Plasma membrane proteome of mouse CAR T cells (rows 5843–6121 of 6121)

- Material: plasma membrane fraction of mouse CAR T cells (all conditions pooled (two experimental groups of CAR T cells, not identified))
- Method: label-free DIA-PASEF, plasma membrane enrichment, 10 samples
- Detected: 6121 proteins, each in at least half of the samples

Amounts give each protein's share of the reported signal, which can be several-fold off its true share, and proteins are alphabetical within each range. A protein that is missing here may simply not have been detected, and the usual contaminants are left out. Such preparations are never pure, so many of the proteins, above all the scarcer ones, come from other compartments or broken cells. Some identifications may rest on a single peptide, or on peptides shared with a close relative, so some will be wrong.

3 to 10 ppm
symbol	protein name
Casc3	Protein CASC3
ENSEMBL:ENSBTAP00000031360	
Fam91a1	Protein FAM91A1
Fbxo5	F-box only protein 5
Gtf3c4	General transcription factor 3C polypeptide 4
Lsm5	U6 snRNA-associated Sm-like protein LSm5
Men1	Menin
Nutf2	Nuclear transport factor 2
Pafah2	Platelet-activating factor acetylhydrolase 2, cytoplasmic
Ppp1r15b	Protein phosphatase 1 regulatory subunit 15B
Smc5	Structural maintenance of chromosomes protein 5
Tmem104	Transmembrane protein 104
Ttc33	Tetratricopeptide repeat protein 33
Vps26c	Vacuolar protein sorting-associated protein 26C

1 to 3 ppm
gene	name
Abcb8	Mitochondrial potassium channel ATP-binding subunit
Abhd14a	Protein ABHD14A
Acad11	Acyl-CoA dehydrogenase family member 11
Adat1	tRNA-specific adenosine deaminase 1
Akirin2	Akirin-2
Ankrd9	Ankyrin repeat domain-containing protein 9
Anln	Anillin
Arhgap11a	Rho GTPase-activating protein 11A
Arhgap26	Rho GTPase-activating protein 26
Arhgef3	Rho guanine nucleotide exchange factor 3
Arid5a	AT-rich interactive domain-containing protein 5A
Armcx3	Armadillo repeat-containing X-linked protein 3
Atg16l1	Autophagy-related protein 16-1
Atg4d	Cysteine protease ATG4D
Atp2b2	Plasma membrane calcium-transporting ATPase 2
Bbc3	Bcl-2-binding component 3
Bend3	BEN domain-containing protein 3
Bet1l	BET1-like protein
Bltp2	Bridge-like lipid transfer protein family member 2
Bod1l	Biorientation of chromosomes in cell division protein 1-like 1
Cables1	CDK5 and ABL1 enzyme substrate 1
Casp7	Caspase-7
Castor1	Cytosolic arginine sensor for mTORC1 subunit 1
Ccdc127	Coiled-coil domain-containing protein 127
Ccdc97	Coiled-coil domain-containing protein 97
Ccndbp1	Cyclin-D1-binding protein 1
Cdca2	Cell division cycle-associated protein 2
Cdk2ap1	Cyclin-dependent kinase 2-associated protein 1
Cdr2	Cerebellar degeneration-related protein 2
Cenpc	Centromere protein C
Cep131	Centrosomal protein of 131 kDa
Cetn2	Centrin-2
Cgrrf1	Cell growth regulator with RING finger domain protein 1
Chek2	Serine/threonine-protein kinase Chk2
Ckap2l	Cytoskeleton-associated protein 2-like
Clcn6	H(+)/Cl(-) exchange transporter 6
Clcn7	H(+)/Cl(-) exchange transporter 7
Cmtm4	CKLF-like MARVEL transmembrane domain-containing protein 4
Commd4	COMM domain-containing protein 4
Commd5	COMM domain-containing protein 5
Commd7	COMM domain-containing protein 7
Cox16	Cytochrome c oxidase assembly protein COX16 homolog, mitochondrial
Cpsf7	Cleavage and polyadenylation specificity factor subunit 7
Cryzl1	Quinone oxidoreductase-like protein 1
Csf1	Macrophage colony-stimulating factor 1
Cwf19l2	CWF19-like protein 2
Dctn4	Dynactin subunit 4
Ddx54	ATP-dependent RNA helicase DDX54
Dhx40	Probable ATP-dependent RNA helicase DHX40
Dis3l	DIS3-like exonuclease 1
Dnm1	Dynamin-1
Dtnb	Dystrobrevin beta
Dusp12	Dual specificity protein phosphatase 12
Dynlt1	Dynein light chain Tctex-type 1
Egfr	Epidermal growth factor receptor
Eif4e2	Eukaryotic translation initiation factor 4E type 2
Eipr1	EARP and GARP complex-interacting protein 1
Endou	Uridylate-specific endoribonuclease
ENSEMBL:ENSBTAP00000011227	
Ep400	E1A-binding protein p400
Ercc3	General transcription and DNA repair factor IIH helicase/translocase subunit XPB
Etv3	ETS translocation variant 3
Evpl	Envoplakin
Fam210a	Protein FAM210A
Fancg	Fanconi anemia group G protein homolog
Fastkd1	FAST kinase domain-containing protein 1, mitochondrial
Fhl1	Four and a half LIM domains protein 1
Fig4	Polyphosphoinositide phosphatase
Fn3krp	Ketosamine-3-kinase
Fut4	Alpha-(1,3)-fucosyltransferase 4
Gdf2	Growth/differentiation factor 2
Gdpd1	Lysophospholipase D GDPD1
Gga2	ADP-ribosylation factor-binding protein GGA2
Ggps1	Geranylgeranyl pyrophosphate synthase
Ggt7	Glutathione hydrolase 7
Gna15	Guanine nucleotide-binding protein subunit alpha-15
Gnai1	Guanine nucleotide-binding protein G(i) subunit alpha-1
Gorasp1	Golgi reassembly-stacking protein 1
Gpr180	Integral membrane protein GPR180
Gpx7	Glutathione peroxidase 7
Gramd1a	Protein Aster-A
Haus1	HAUS augmin-like complex subunit 1
Herpud2	Homocysteine-responsive endoplasmic reticulum-resident ubiquitin-like domain member 2 protein
Hira	Protein HIRA
Hmgn5	High mobility group nucleosome-binding domain-containing protein 5
Hrob	Homologous recombination OB-fold protein
Ift140	Intraflagellar transport protein 140 homolog
Ift20	Intraflagellar transport protein 20 homolog
Ift27	Intraflagellar transport protein 27 homolog
Ikzf3	Zinc finger protein Aiolos
Il1rl2	Interleukin-1 receptor-like 2
Inpp5f	Phosphatidylinositide phosphatase SAC2
Ippk	Inositol-pentakisphosphate 2-kinase
Isy1	Pre-mRNA-splicing factor ISY1 homolog
Kif13a	Kinesin-like protein KIF13A
Kif7	Kinesin-like protein KIF7
Klra5	Killer cell lectin-like receptor 5
Lamtor5	Ragulator complex protein LAMTOR5
Ldaf1	Lipid droplet assembly factor 1
Leng8	Leukocyte receptor cluster member 8 homolog
Leprot	Leptin receptor gene-related protein
Lrfn1	Leucine-rich repeat and fibronectin type III domain-containing protein 1
Lrrc25	Leucine-rich repeat-containing protein 25
Lrrc58	Leucine-rich repeat-containing protein 58
Lyrm9	LYR motif-containing protein 9
Mapk7	Mitogen-activated protein kinase 7
Mcoln2	Mucolipin-2
Mdp1	Magnesium-dependent phosphatase 1
Med8	Mediator of RNA polymerase II transcription subunit 8
Mettl3	N(6)-adenosine-methyltransferase catalytic subunit METTL3
Mier3	Mesoderm induction early response protein 3
Mocs1	Molybdenum cofactor biosynthesis protein 1
Mrpl34	Large ribosomal subunit protein bL34m
Mtmr12	Myotubularin-related protein 12
Mvb12b	Multivesicular body subunit 12B
N4bp1	NEDD4-binding protein 1
N4bp3	NEDD4-binding protein 3
Nanp	N-acylneuraminate-9-phosphatase
Nat2	Arylamine N-acetyltransferase 2
Nckipsd	NCK-interacting protein with SH3 domain
Nectin2	Nectin-2
Net1	Neuroepithelial cell-transforming gene 1 protein
Nf2	Merlin
Nfkbib	NF-kappa-B inhibitor beta
Nlrx1	NLR family member X1
Nprl2	GATOR1 complex protein NPRL2
Nrbf2	Nuclear receptor-binding factor 2
Nsd1	Histone-lysine N-methyltransferase, H3 lysine-36 specific
Nudt1	Oxidized purine nucleoside triphosphate hydrolase
Orc1	Origin recognition complex subunit 1
Osgep	tRNA N6-adenosine threonylcarbamoyltransferase
Pacs2	Phosphofurin acidic cluster sorting protein 2
Pank2	Pantothenate kinase 2, mitochondrial
Pced1b	PC-esterase domain-containing protein 1B
Pde4dip	Myomegalin
Pdzd11	PDZ domain-containing protein 11
Phf10	PHD finger protein 10
Phip	PH-interacting protein
Pigq	Phosphatidylinositol N-acetylglucosaminyltransferase subunit Q
Pik3ip1	Phosphoinositide-3-kinase-interacting protein 1
Plekhm2	Pleckstrin homology domain-containing family M member 2
Plpp6	Polyisoprenoid diphosphate/phosphate phosphohydrolase PLPP6
Polk	DNA polymerase kappa
Polr1g	DNA-directed RNA polymerase I subunit RPA34
Polr2g	DNA-directed RNA polymerase II subunit RPB7
Polr3c	DNA-directed RNA polymerase III subunit RPC3
Ppm1a	Protein phosphatase 1A
Ppm1l	Protein phosphatase 1L
Ppp1r2	Protein phosphatase inhibitor 2
Ppp1r21	Protein phosphatase 1 regulatory subunit 21
Pten	Phosphatidylinositol 3,4,5-trisphosphate 3-phosphatase and dual-specificity protein phosphatase PTEN
Ptp4a3	Protein tyrosine phosphatase type IVA 3
Pttg1	Securin
Pyhin1	Pyrin and HIN domain-containing protein 1
Q80WR5	UPF0688 protein C1orf174 homolog
Q9CYI0	Protein Njmu-R1
Rab39b	Ras-related protein Rab-39B
Rab40c	Ras-related protein Rab-40C
Rad1	Cell cycle checkpoint protein RAD1
Rad51ap1	RAD51-associated protein 1
Rad51d	DNA repair protein RAD51 homolog 4
Rai14	Ankycorbin
Ralb	Ras-related protein Ral-B
Rb1	Retinoblastoma-associated protein
Rbmx2	RNA-binding motif protein, X-linked 2
Rcc1l	RCC1-like G exchanging factor-like protein
Rdh12	Retinol dehydrogenase 12
Recql4	ATP-dependent DNA helicase Q4
Ring1	E3 ubiquitin-protein ligase RING1
Riox1	Ribosomal oxygenase 1
Rmnd5a	E3 ubiquitin-protein ligase RMND5A
Rnaseh2b	Ribonuclease H2 subunit B
Rnf19a	E3 ubiquitin-protein ligase RNF19A
Rnf2	E3 ubiquitin-protein ligase RING2
Rnf214	RING finger protein 214
Rnf26	E3 ubiquitin-protein ligase RNF26
Rpf1	Ribosome production factor 1
Rsad1	Radical S-adenosyl methionine domain-containing protein 1, mitochondrial
Rundc3b	RUN domain-containing protein 3B
Rxrb	Retinoic acid receptor RXR-beta
Scly	Selenocysteine lyase
Sdhaf1	Succinate dehydrogenase assembly factor 1, mitochondrial
Selenbp1/Selenbp2	Methanethiol oxidase
Sgo1	Shugoshin 1
Sik2	Serine/threonine-protein kinase SIK2
Slc15a4	Solute carrier family 15 member 4
Slc25a28	Mitoferrin-2
Slc2a6	Solute carrier family 2, facilitated glucose transporter member 6
Slc35a1	CMP-sialic acid transporter
Slc35a3	UDP-N-acetylglucosamine transporter
Slc35e2a	Solute carrier family 35 member E2A
Slc36a4	Neutral amino acid uniporter 4
Slc4a4	Electrogenic sodium bicarbonate cotransporter 1
Slfn1	Schlafen family member 1
Slx9	Ribosome biogenesis protein SLX9 homolog
Smcr8	Guanine nucleotide exchange protein SMCR8
Smug1	Single-strand selective monofunctional uracil DNA glycosylase
Smyd5	Protein-lysine N-trimethyltransferase SMYD5
Soat2	Sterol O-acyltransferase 2
Socs2	Suppressor of cytokine signaling 2
Sp2	Transcription factor Sp2
Spag1	Sperm-associated antigen 1
Spice1	Spindle and centriole-associated protein 1
Spint1	Kunitz-type protease inhibitor 1
Srbd1	S1 RNA-binding domain-containing protein 1
Stk38l	Serine/threonine-protein kinase 38-like
Taf6l	TAF6-like RNA polymerase II p300/CBP-associated factor-associated factor 65 kDa subunit 6L
Tasor	Protein TASOR
Tbc1d7	TBC1 domain family member 7
Tcf12	Transcription factor 12
Tent5a	Terminal nucleotidyltransferase 5A
Tet3	Methylcytosine dioxygenase TET3
Thap12	52 kDa repressor of the inhibitor of the protein kinase
Tlk2	Serine/threonine-protein kinase tousled-like 2
Tlr12	Toll-like receptor 12
Tmem127	Transmembrane protein 127
Tmem131	Transmembrane protein 131
Tmem177	Transmembrane protein 177
Tmem201	Transmembrane protein 201
Tmem62	Transmembrane protein 62
Tmem63b	Mechanosensitive cation channel TMEM63B
Tnks1bp1	182 kDa tankyrase-1-binding protein
Traf3	TNF receptor-associated factor 3
Trim30a	Tripartite motif-containing protein 30A
Trim65	E3 ubiquitin-protein ligase TRIM65
Trmt2b	tRNA (uracil-5-)-methyltransferase homolog B
Tsen15	tRNA-splicing endonuclease subunit Sen15
Twsg1	Twisted gastrulation protein homolog 1
Unc119	Protein unc-119 homolog A
Uqcr11	Cytochrome b-c1 complex subunit 10
Usp11	Ubiquitin carboxyl-terminal hydrolase 11
Usp3	Ubiquitin carboxyl-terminal hydrolase 3
Zc3hav1l	Zinc finger CCCH-type antiviral protein 1-like
Zdhhc12	Palmitoyltransferase ZDHHC12
Zdhhc2	Palmitoyltransferase ZDHHC2
Zdhhc9	Palmitoyltransferase ZDHHC9
Zfyve26	Zinc finger FYVE domain-containing protein 26
Zmat3	Zinc finger matrin-type protein 3
Zmym4	Zinc finger MYM-type protein 4
Znf830	Zinc finger protein 830
Znhit2	Zinc finger HIT domain-containing protein 2

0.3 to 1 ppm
gene	name
Cdc7	Cell division cycle 7-related protein kinase
Ctdspl2	CTD small phosphatase-like protein 2
Eva1b	Protein eva-1 homolog B
Fem1al	Protein fem-1 homolog A-like
Gtf2h3	General transcription factor IIH subunit 3
Hyls1	Centriolar and ciliogenesis-associated protein HYLS1
Lrrc41	Leucine-rich repeat-containing protein 41
Mns1	Meiosis-specific nuclear structural protein 1
Mpzl2	Myelin protein zero-like protein 2
Nrde2	Nuclear exosome regulator NRDE2
Phf8	Histone lysine demethylase PHF8
Pole4	DNA polymerase epsilon subunit 4
Ppt2	Lysosomal thioesterase PPT2
Prkab2	5'-AMP-activated protein kinase subunit beta-2
Slc50a1	Sugar transporter SWEET1
Smim11	Small integral membrane protein 11
Sqor	Sulfide:quinone oxidoreductase, mitochondrial
TCAIM	T-cell activation inhibitor, mitochondrial
Tspan5	Tetraspanin-5
Ulk1	Serine/threonine-protein kinase ULK1
Usp28	Ubiquitin carboxyl-terminal hydrolase 28
Wdtc1	WD and tetratricopeptide repeats protein 1
Zcchc7	Zinc finger CCHC domain-containing protein 7

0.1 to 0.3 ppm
symbol	protein name
Frmd4b	FERM domain-containing protein 4B